**Chromatin-associated interaction partners of GFP-tagged nuclear-targeted TAF2 in human cultured cells**

TAF2 is one of the TBP-associated factors that make up TFIID, the complex that recognises RNA polymerase II promoters and starts transcription. A GFP-TAF2 fusion carrying an added nuclear localisation signal was expressed in human cells. It was then pulled down with anti-GFP from chromatin extracts and compared with control pull-downs.

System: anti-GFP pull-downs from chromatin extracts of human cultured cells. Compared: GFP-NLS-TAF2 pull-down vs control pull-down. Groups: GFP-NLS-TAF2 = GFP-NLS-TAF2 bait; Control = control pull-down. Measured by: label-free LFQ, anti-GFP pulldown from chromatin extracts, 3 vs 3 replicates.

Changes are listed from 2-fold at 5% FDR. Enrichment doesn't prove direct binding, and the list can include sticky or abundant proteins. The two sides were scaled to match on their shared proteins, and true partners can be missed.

Of 251 proteins tested, 25 were enriched.

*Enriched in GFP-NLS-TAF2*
SNRPA1 (U2 small nuclear ribonucleoprotein A'): 340-fold, q=0.001; RBM14 (RNA-binding protein 14): 9.7-fold, q=0.002; HNRNPM (Heterogeneous nuclear ribonucleoprotein M): 4.2-fold, q=0.001; RRP7A (Ribosomal RNA-processing protein 7 homolog A): 2.8-fold, q=0.04; HNRNPUL2 (Heterogeneous nuclear ribonucleoprotein U-like protein 2): 2.5-fold, q=0.02; ACTG1 (Actin, cytoplasmic 2): 2.5-fold, q=0.006; PHIP (PH-interacting protein): 2.2-fold, q=0.05; HNRNPH1 (Heterogeneous nuclear ribonucleoprotein H): 2-fold, q=0.01.

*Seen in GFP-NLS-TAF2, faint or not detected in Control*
TAF2 (Transcription initiation factor TFIID subunit 2): 3/3 replicates; TAF4 (Transcription initiation factor TFIID subunit 4): 3/3 replicates; TAF5 (Transcription initiation factor TFIID subunit 5): 3/3 replicates; TAF8 (Transcription initiation factor TFIID subunit 8): 3/3 replicates; TAF1/TAF1L (Transcription initiation factor TFIID subunit 1): 3/3 replicates; RPS2 (Small ribosomal subunit protein uS5): 3/3 replicates; TAF9 (Transcription initiation factor TFIID subunit 9): 3/3 replicates; TAF10 (Transcription initiation factor TFIID subunit 10): 3/3 replicates; CEBPB (CCAAT/enhancer-binding protein beta): 3/3 replicates; TAF6 (Transcription initiation factor TFIID subunit 6): 3/3 replicates; TAF12 (Transcription initiation factor TFIID subunit 12): 3/3 replicates; RPS28 (Small ribosomal subunit protein eS28): 3/3 replicates; TAF3 (Transcription initiation factor TFIID subunit 3): 3/3 replicates; SYNCRIP (Heterogeneous nuclear ribonucleoprotein Q): 3/3 replicates; TAF7 (Transcription initiation factor TFIID subunit 7): 3/3 replicates; EWSR1 (RNA-binding protein EWS): 3/3 replicates; HMGA1 (High mobility group protein HMG-I/HMG-Y): 3/3 replicates.

Many TFIID subunits were found only with the bait, including TAF1, TAF4, TAF5, TAF6, TAF8, TAF9, TAF10 and TAF12, which indicates that the tagged TAF2 assembles into TFIID on chromatin. RNA-binding proteins such as SNRPA1, RBM14 and several hnRNPs are also enriched. The enriched mitochondrial carriers and ATP synthase subunits are probably nonspecific background.